LOC123165837 – Histidine kinase/HSP90-like ATPase domain-containing protein, Triticum aestivum

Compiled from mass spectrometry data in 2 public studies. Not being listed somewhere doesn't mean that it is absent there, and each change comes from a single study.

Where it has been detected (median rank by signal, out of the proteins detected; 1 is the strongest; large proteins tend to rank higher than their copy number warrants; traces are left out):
- leaf  no. 26 of 4100 (1 study)
- root  no. 1900 of 6100 (1 study)

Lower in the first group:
- drought (20% PEG-6000, 8 days) vs control [leaves of hydroponically grown wheat seedlings (cultivar Leningradskaya 6)]: 1.4-fold (n=3)